At1g76280 (Pentatricopeptide repeat-containing protein At1g76280), Arabidopsis thaliana

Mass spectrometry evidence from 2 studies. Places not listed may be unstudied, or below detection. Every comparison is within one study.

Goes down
- Arabidopsis thaliana plants | nitrogen starvation vs control with nitrogen, in atg5 knockout | 3.9-fold (n=4)
- Arabidopsis thaliana plants | nitrogen starvation vs control with nitrogen, in atg7 knockout | 2.1-fold (n=4)

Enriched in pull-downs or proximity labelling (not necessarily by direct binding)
- anti-HA pull-downs from mitochondria purified from Arabidopsis thaliana | mtIF3-HA pull-down vs wild-type control pull-down | quantified only in mtIF3-HA (n=2)